**SM 16:1;O2/24:1**

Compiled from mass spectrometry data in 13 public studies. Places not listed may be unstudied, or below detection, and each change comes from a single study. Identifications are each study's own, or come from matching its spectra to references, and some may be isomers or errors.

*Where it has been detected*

blood plasma (Mus musculus)  3 studies
skeletal muscle (Danio rerio)  1 study
dedifferentiated liposarcoma cells (Homo sapiens)  1 study
bone (Homo sapiens)  1 study
blood plasma (Homo sapiens)  1 study
dorsolateral prefrontal cortex (Homo sapiens)  1 study
HT-1080 cells (Homo sapiens)  1 study
ear skin (Mus musculus)  1 study
heart (Mus musculus)  1 study
heart ventricle (Mus musculus)  1 study

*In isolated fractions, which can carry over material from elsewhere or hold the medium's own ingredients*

skeletal muscle, mitochondria (Homo sapiens)  1 study
kidney cortex, mitochondria (Rattus norvegicus)  1 study

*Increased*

adipose tissue of wild-caught male Mozambique tilapia from Loskop Dam; pansteatitis vs healthy, in males: 3.3x (n=9)

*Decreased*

blood plasma of 26-week-old female mice; alkylglycerol diet vs standard chow, in dilated cardiomyopathy: 2x (n=7)
blood plasma of 26-week-old female mice; alkylglycerol diet vs standard chow, in non-transgenic mice: 2.6x (n=11)
blood plasma of adult male FVB/NJ mice; streptozotocin-induced diabetes (16 weeks) vs non-diabetic vehicle: 5.8x (n=6)